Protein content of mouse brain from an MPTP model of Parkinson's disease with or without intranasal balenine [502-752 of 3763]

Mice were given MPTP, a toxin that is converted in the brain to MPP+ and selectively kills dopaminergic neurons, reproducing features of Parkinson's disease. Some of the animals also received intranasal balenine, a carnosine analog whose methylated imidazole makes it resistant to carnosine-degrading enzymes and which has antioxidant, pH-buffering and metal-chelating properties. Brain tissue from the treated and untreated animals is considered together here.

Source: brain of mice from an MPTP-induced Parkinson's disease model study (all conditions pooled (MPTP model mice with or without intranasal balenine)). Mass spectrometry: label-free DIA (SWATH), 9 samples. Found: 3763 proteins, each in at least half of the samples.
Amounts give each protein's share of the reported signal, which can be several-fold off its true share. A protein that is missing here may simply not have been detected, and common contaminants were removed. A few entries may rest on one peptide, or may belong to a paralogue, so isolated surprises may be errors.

* Rap1a/Rap1b (Ras-related protein Rap-1A)	0.034%
* Elob (Elongin-B)	0.034%
* Mpp2 (MAGUK p55 subfamily member 2)	0.034%
* Ppa1 (Inorganic pyrophosphatase)	0.034%
* Rpl13 (Large ribosomal subunit protein eL13)	0.034%
* Cndp2 (Cytosolic non-specific dipeptidase)	0.034%
* Ppib (Peptidyl-prolyl cis-trans isomerase B)	0.034%
* Cap1 (Adenylyl cyclase-associated protein 1)	0.034%
* Rpl6 (Large ribosomal subunit protein eL6)	0.034%
* Timm8a1 (Mitochondrial import inner membrane translocase subunit Tim8 A)	0.034%
* Ube2d2/Ube2d3 (Ubiquitin-conjugating enzyme E2 D2)	0.034%
* Hdgf (Hepatoma-derived growth factor)	0.034%
* Rpl17 (Large ribosomal subunit protein uL22)	0.033%
* Dnajc19 (Mitochondrial import inner membrane translocase subunit TIM14)	0.033%
* Atp1a1 (Sodium/potassium-transporting ATPase subunit alpha-1)	0.033%
* Psmc6 (26S proteasome regulatory subunit 10B)	0.033%
* Hibadh (3-hydroxyisobutyrate dehydrogenase, mitochondrial)	0.033%
* Rbbp9 (Serine hydrolase RBBP9)	0.033%
* Eno3 (Beta-enolase)	0.033%
* Slc25a12 (Electrogenic aspartate/glutamate antiporter SLC25A12, mitochondrial)	0.033%
* Rps13 (Small ribosomal subunit protein uS15)	0.033%
* Sh3bgrl (Adapter Sh3bgrl)	0.033%
* Rala (Ras-related protein Ral-A)	0.033%
* Epb41l1 (Band 4.1-like protein 1)	0.033%
* Gpd1 (Glycerol-3-phosphate dehydrogenase [NAD(+)], cytoplasmic)	0.033%
* Cyc1 (Cytochrome c1, heme protein, mitochondrial)	0.033%
* Grhpr (Glyoxylate reductase/hydroxypyruvate reductase)	0.033%
* Hprt1 (Hypoxanthine-guanine phosphoribosyltransferase)	0.033%
* Gls (Glutaminase kidney isoform, mitochondrial)	0.033%
* Arpc5l (Actin-related protein 2/3 complex subunit 5-like protein)	0.033%
* Atg16l1 (Autophagy-related protein 16-1)	0.033%
* Atp2a2 (Sarcoplasmic/endoplasmic reticulum calcium ATPase 2)	0.033%
* Hnrnpab (Heterogeneous nuclear ribonucleoprotein A/B)	0.033%
* Psmb2 (Proteasome subunit beta type-2)	0.033%
* Calu (Calumenin)	0.033%
* Bsn (Protein bassoon)	0.033%
* Anxa7 (Annexin A7)	0.032%
* Carhsp1 (Calcium-regulated heat stable protein 1)	0.032%
* Rab11a/Rab11b (Ras-related protein Rab-11A)	0.032%
* Rab5a/Rab5b/Rab5c (Ras-related protein Rab-5A)	0.032%
* Myl6 (Myosin light polypeptide 6)	0.032%
* Vta1 (Vacuolar protein sorting-associated protein VTA1 homolog)	0.032%
* Atp5mf (ATP synthase F(0) complex subunit f, mitochondrial)	0.032%
* Gprc5d (G-protein coupled receptor family C group 5 member D)	0.032%
* Rplp1 (Large ribosomal subunit protein P1)	0.032%
* Csrp1 (Cysteine and glycine-rich protein 1)	0.032%
* Anxa6 (Annexin A6)	0.032%
* Rab6b (Ras-related protein Rab-6B)	0.032%
* Erp44 (Endoplasmic reticulum resident protein 44)	0.032%
* Nfasc (Neurofascin)	0.031%
* Acyp2 (Acylphosphatase-2)	0.031%
* Srsf5 (Serine/arginine-rich splicing factor 5)	0.031%
* Add2 (Beta-adducin)	0.031%
* Cyria/Cyrib (CYFIP-related Rac1 interactor A)	0.031%
* Ndufs6 (NADH dehydrogenase [ubiquinone] iron-sulfur protein 6, mitochondrial)	0.031%
* Psmb3 (Proteasome subunit beta type-3)	0.031%
* Nfu1 (NFU1 iron-sulfur cluster scaffold homolog, mitochondrial)	0.031%
* Rps7 (Small ribosomal subunit protein eS7)	0.031%
* Fgf1 (Fibroblast growth factor 1)	0.031%
* Slc25a3 (Solute carrier family 25 member 3)	0.031%
* Abi2/Abi1 (Abl interactor 2)	0.031%
* Asah1 (Acid ceramidase)	0.031%
* Tubal3 (Tubulin alpha chain-like 3)	0.031%
* Sirpa (Tyrosine-protein phosphatase non-receptor type substrate 1)	0.031%
* Rpl27a (Large ribosomal subunit protein uL15)	0.031%
* Ap2s1 (AP-2 complex subunit sigma)	0.031%
* Scg5 (Neuroendocrine protein 7B2)	0.03%
* Cdv3 (Protein CDV3)	0.03%
* Wipf3 (WAS/WASL-interacting protein family member 3)	0.03%
* Pygm/Pygb (Glycogen phosphorylase, muscle form)	0.03%
* Arfgap1 (ADP-ribosylation factor GTPase-activating protein 1)	0.03%
* Psma2 (Proteasome subunit alpha type-2)	0.03%
* Diras2 (GTP-binding protein Di-Ras2)	0.03%
* Atp5f1e (ATP synthase F(1) complex subunit epsilon, mitochondrial)	0.03%
* Ncl (Nucleolin)	0.03%
* Timm9 (Mitochondrial import inner membrane translocase subunit Tim9)	0.03%
* Chchd6 (MICOS complex subunit Mic25)	0.03%
* Vgf (Neurosecretory protein VGF)	0.03%
* Ivd (Isovaleryl-CoA dehydrogenase, mitochondrial)	0.03%
* Idh1 (Isocitrate dehydrogenase [NADP] cytoplasmic)	0.03%
* Ermn (Ermin)	0.03%
* Ogdh (2-oxoglutarate dehydrogenase complex component E1)	0.03%
* Rps8 (Small ribosomal subunit protein eS8)	0.03%
* Bcas1 (Breast carcinoma-amplified sequence 1 homolog)	0.03%
* Rps28 (Small ribosomal subunit protein eS28)	0.03%
* Ank2 (Ankyrin-2)	0.029%
* Napg (Gamma-soluble NSF attachment protein)	0.029%
* Atp5mg (ATP synthase F(0) complex subunit g, mitochondrial)	0.029%
* Bola2 (BolA-like protein 2)	0.029%
* Hadhb (Trifunctional enzyme subunit beta, mitochondrial)	0.029%
* Ppid (Peptidyl-prolyl cis-trans isomerase D)	0.029%
* Pcyt2 (Ethanolamine-phosphate cytidylyltransferase)	0.029%
* Psmc4 (26S proteasome regulatory subunit 6B)	0.029%
* Pals2 (Protein PALS2)	0.029%
* Snx3 (Sorting nexin-3)	0.029%
* Bdh1 (D-beta-hydroxybutyrate dehydrogenase, mitochondrial)	0.029%
* Ptma (Prothymosin alpha)	0.029%
* Snap91 (Clathrin coat assembly protein AP180)	0.029%
* Cct5 (T-complex protein 1 subunit epsilon)	0.029%
* Tbcb (Tubulin-folding cofactor B)	0.029%
* Rps11 (Small ribosomal subunit protein uS17)	0.029%
* Stx1b (Syntaxin-1B)	0.029%
* Lta4h (Leukotriene A-4 hydrolase)	0.028%
* Ube2m (NEDD8-conjugating enzyme Ubc12)	0.028%
* Tst (Thiosulfate sulfurtransferase)	0.028%
* Hmgb1 (High mobility group protein B1)	0.028%
* Dnm2 (Dynamin-2)	0.028%
* Ptpa (Serine/threonine-protein phosphatase 2A activator)	0.028%
* Rpl7a (Large ribosomal subunit protein eL8)	0.028%
* Atp6v1f (V-type proton ATPase subunit F)	0.028%
* Fn3krp (Ketosamine-3-kinase)	0.028%
* Ndufb3 (NADH dehydrogenase [ubiquinone] 1 beta subcomplex subunit 3)	0.028%
* Naxd (ATP-dependent (S)-NAD(P)H-hydrate dehydratase)	0.028%
* Rpl14 (Large ribosomal subunit protein eL14)	0.028%
* Nap1l4 (Nucleosome assembly protein 1-like 4)	0.028%
* Mrpl12 (Large ribosomal subunit protein bL12m)	0.028%
* Crk (Adapter molecule crk)	0.028%
* Mlf2 (Myeloid leukemia factor 2)	0.028%
* Cct3 (T-complex protein 1 subunit gamma)	0.027%
* Sars1 (Serine--tRNA ligase, cytoplasmic)	0.027%
* Tpd52l2 (Tumor protein D54)	0.027%
* Sgtb (Small glutamine-rich tetratricopeptide repeat-containing protein beta)	0.027%
* Synj1 (Synaptojanin-1)	0.027%
* Syt1 (Synaptotagmin-1)	0.027%
* Vps29 (Vacuolar protein sorting-associated protein 29)	0.027%
* Nt5c (5'(3')-deoxyribonucleotidase, cytosolic type)	0.027%
* Rpl34 (Large ribosomal subunit protein eL34)	0.027%
* Txndc17 (Thioredoxin domain-containing protein 17)	0.027%
* Cisd1 (CDGSH iron-sulfur domain-containing protein 1)	0.027%
* Rab1a/Rab1b (Ras-related protein Rab-1A)	0.027%
* Nefm (Neurofilament medium polypeptide)	0.027%
* Ethe1 (Persulfide dioxygenase ETHE1, mitochondrial)	0.027%
* Sub1 (Activated RNA polymerase II transcriptional coactivator p15)	0.027%
* Rac2/Rac3/Rac1 (Ras-related C3 botulinum toxin substrate 2)	0.026%
* Omg (Oligodendrocyte-myelin glycoprotein)	0.026%
* Eif4a1/Eif4a2 (Eukaryotic initiation factor 4A-I)	0.026%
* Ndufs5 (NADH dehydrogenase [ubiquinone] iron-sulfur protein 5)	0.026%
* Ppfia3 (Liprin-alpha-3)	0.026%
* Cdc42 (Cell division control protein 42 homolog)	0.026%
* Cadm4 (Cell adhesion molecule 4)	0.026%
* Hagh (Hydroxyacylglutathione hydrolase, mitochondrial)	0.026%
* Mtatp8 (ATP synthase F(0) complex subunit 8)	0.026%
* Acaa2 (3-ketoacyl-CoA thiolase, mitochondrial)	0.026%
* Sfxn3 (Sideroflexin-3)	0.026%
* Scp2 (Sterol carrier protein 2)	0.026%
* Cox6a1 (Cytochrome c oxidase subunit 6A1, mitochondrial)	0.026%
* Syngr3 (Synaptogyrin-3)	0.026%
* Pitpna (Phosphatidylinositol transfer protein alpha isoform)	0.026%
* Rpl35 (Large ribosomal subunit protein uL29)	0.026%
* Mcrip1 (Mapk-regulated corepressor-interacting protein 1)	0.026%
* Gsta4 (Glutathione S-transferase A4)	0.026%
* Cadm3 (Cell adhesion molecule 3)	0.026%
* Marcks (Myristoylated alanine-rich C-kinase substrate)	0.026%
* Tmpo (Lamina-associated polypeptide 2, isoforms alpha/zeta)	0.026%
* Txnrd1 (Thioredoxin reductase 1, cytoplasmic)	0.026%
* Pclo (Protein piccolo)	0.026%
* Tpp1 (Tripeptidyl-peptidase 1)	0.025%
* Agk (Acylglycerol kinase, mitochondrial)	0.025%
* Septin4 (Septin-4)	0.025%
* Tcp1 (T-complex protein 1 subunit alpha)	0.025%
* Rps6 (Small ribosomal subunit protein eS6)	0.025%
* Sgip1 (SH3-containing GRB2-like protein 3-interacting protein 1)	0.025%
* Rplp0 (Large ribosomal subunit protein uL10)	0.025%
* Ap2m1 (AP-2 complex subunit mu)	0.025%
* Srsf1 (Serine/arginine-rich splicing factor 1)	0.025%
* Serbp1 (SERPINE1 mRNA-binding protein 1)	0.025%
* Fam136a (Protein FAM136A)	0.025%
* Rabif (Guanine nucleotide exchange factor MSS4)	0.025%
* Slc6a11 (Sodium- and chloride-dependent GABA transporter 3)	0.025%
* Hsd17b10 (3-hydroxyacyl-CoA dehydrogenase type-2)	0.025%
* S100a13 (Protein S100-A13)	0.025%
* Rufy3 (Protein RUFY3)	0.025%
* Wbp2 (WW domain-binding protein 2)	0.025%
* Selenbp1/Selenbp2 (Methanethiol oxidase)	0.025%
* Rps3a (Small ribosomal subunit protein eS1)	0.025%
* Gnai2 (Guanine nucleotide-binding protein G(i) subunit alpha-2)	0.024%
* Nol3 (Nucleolar protein 3)	0.024%
* Napa (Alpha-soluble NSF attachment protein)	0.024%
* Dnm1l (Dynamin-1-like protein)	0.024%
* Dmtn (Dematin)	0.024%
* Q8C3W1 (Uncharacterized protein C1orf198 homolog)	0.024%
* Tomm70 (Mitochondrial import receptor subunit TOM70)	0.024%
* Gsto1 (Glutathione S-transferase omega-1)	0.024%
* Akap5 (A-kinase anchor protein 5)	0.024%
* Homer1 (Homer protein homolog 1)	0.024%
* Opalin (Opalin)	0.024%
* Adh5 (Alcohol dehydrogenase class-3)	0.024%
* Atp1b2 (Sodium/potassium-transporting ATPase subunit beta-2)	0.024%
* Gfap (Glial fibrillary acidic protein)	0.024%
* Hpcal4 (Hippocalcin-like protein 4)	0.024%
* Khsrp (Far upstream element-binding protein 2)	0.024%
* Anxa5 (Annexin A5)	0.024%
* Acadm (Medium-chain specific acyl-CoA dehydrogenase, mitochondrial)	0.024%
* Naca (Nascent polypeptide-associated complex subunit alpha, muscle-specific form)	0.024%
* Hnrnpm (Heterogeneous nuclear ribonucleoprotein M)	0.024%
* Hnrnpa3 (Heterogeneous nuclear ribonucleoprotein A3)	0.024%
* Igsf8 (Immunoglobulin superfamily member 8)	0.024%
* Uchl4/Uchl3 (Ubiquitin carboxyl-terminal hydrolase isozyme L4)	0.024%
* Epn1 (Epsin-1)	0.024%
* Tsc22d3 (TSC22 domain family protein 3)	0.024%
* Erp29 (Endoplasmic reticulum resident protein 29)	0.024%
* Prkar1a (cAMP-dependent protein kinase type I-alpha regulatory subunit)	0.024%
* Rpl19 (Large ribosomal subunit protein eL19)	0.023%
* Gpm6b (Neuronal membrane glycoprotein M6-b)	0.023%
* Wasf3 (Actin-binding protein WASF3)	0.023%
* Aldh7a1 (Alpha-aminoadipic semialdehyde dehydrogenase)	0.023%
* Ppp3cb (Serine/threonine-protein phosphatase 2B catalytic subunit beta isoform)	0.023%
* Ak4 (Adenylate kinase 4, mitochondrial)	0.023%
* Cryab (Alpha-crystallin B chain)	0.023%
* Ndufs2 (NADH dehydrogenase [ubiquinone] iron-sulfur protein 2, mitochondrial)	0.023%
* Atp6v1g1 (V-type proton ATPase subunit G 1)	0.023%
* Cltc (Clathrin heavy chain 1)	0.023%
* Klc2/Klc4 (Kinesin light chain 2)	0.023%
* Arpc4 (Actin-related protein 2/3 complex subunit 4)	0.023%
* Nmral1 (NmrA-like family domain-containing protein 1)	0.023%
* Zc2hc1a (Zinc finger C2HC domain-containing protein 1A)	0.023%
* Pip4k2b (Phosphatidylinositol 5-phosphate 4-kinase type-2 beta)	0.023%
* Apoo (MICOS complex subunit Mic26)	0.023%
* Pfdn6 (Prefoldin subunit 6)	0.023%
* Fubp1 (Far upstream element-binding protein 1)	0.023%
* Gnai1 (Guanine nucleotide-binding protein G(i) subunit alpha-1)	0.023%
* Prps2/Prps1 (Ribose-phosphate pyrophosphokinase 2)	0.023%
* Sord (Sorbitol dehydrogenase)	0.023%
* Cadps (Calcium-dependent secretion activator 1)	0.023%
* Rps3 (Small ribosomal subunit protein uS3)	0.023%
* Rcn2 (Reticulocalbin-2)	0.023%
* Rack1 (Small ribosomal subunit protein RACK1)	0.023%
* Cct6a (T-complex protein 1 subunit zeta)	0.023%
* Epb41l2 (Band 4.1-like protein 2)	0.023%
* Gng7 (Guanine nucleotide-binding protein G(I)/G(S)/G(O) subunit gamma-7)	0.023%
* Icam5 (Intercellular adhesion molecule 5)	0.022%
* Caskin1 (Caskin-1)	0.022%
* Slc12a2 (Solute carrier family 12 member 2)	0.022%
* Kgd4 (Alpha-ketoglutarate dehydrogenase component 4)	0.022%
* Ndufb4 (NADH dehydrogenase [ubiquinone] 1 beta subcomplex subunit 4)	0.022%
* Ndufb8 (NADH dehydrogenase [ubiquinone] 1 beta subcomplex subunit 8, mitochondrial)	0.022%
* Sgta (Small glutamine-rich tetratricopeptide repeat-containing protein alpha)	0.022%
* Ppp5c (Serine/threonine-protein phosphatase 5)	0.022%
* Acadl (Long-chain specific acyl-CoA dehydrogenase, mitochondrial)	0.022%
* Nebl (LIM zinc-binding domain-containing Nebulette)	0.022%
* Cops8 (COP9 signalosome complex subunit 8)	0.022%
* Rnh1 (Ribonuclease inhibitor)	0.022%
* Htra2/Htra4 (Serine protease HTRA2, mitochondrial)	0.022%
* Hsph1 (Heat shock protein 105 kDa)	0.022%
* Lonp1 (Lon protease homolog, mitochondrial)	0.022%
* Slc3a2 (Amino acid transporter heavy chain SLC3A2)	0.022%
* Rnf214 (RING finger protein 214)	0.022%
* Clpp (ATP-dependent Clp protease proteolytic subunit, mitochondrial)	0.022%
* Septin9 (Septin-9)	0.022%
* Trim28 (Transcription intermediary factor 1-beta)	0.022%
* Dync1li1 (Cytoplasmic dynein 1 light intermediate chain 1)	0.022%